gatC Glutamyl-tRNA(Gln) amidotransferase subunit C, Helicobacter pylori

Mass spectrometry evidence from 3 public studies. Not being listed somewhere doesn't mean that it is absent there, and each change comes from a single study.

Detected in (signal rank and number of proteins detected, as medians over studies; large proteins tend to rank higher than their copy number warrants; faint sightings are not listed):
• cultured cells; no. 540 of 1100 (3 studies, 480 to 620)

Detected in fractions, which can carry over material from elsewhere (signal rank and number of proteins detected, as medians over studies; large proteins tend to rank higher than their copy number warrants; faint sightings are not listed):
• cultured cells, shaving supernatant; no. 190 of 800 (1 study)

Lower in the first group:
• shaving supernatant of live Helicobacter pylori strain J99 cells; trypsin shaving vs no trypsin, 10 min, unfixed cells: 2× (n=4)
• shaving supernatant of live Helicobacter pylori strain J99 cells; trypsin shaving vs no trypsin, 20 min, unfixed cells: 1.6× (n=4)
• shaving supernatant of live Helicobacter pylori strain J99 cells; trypsin shaving vs no trypsin, 30 min, unfixed cells: 2.4× (n=4)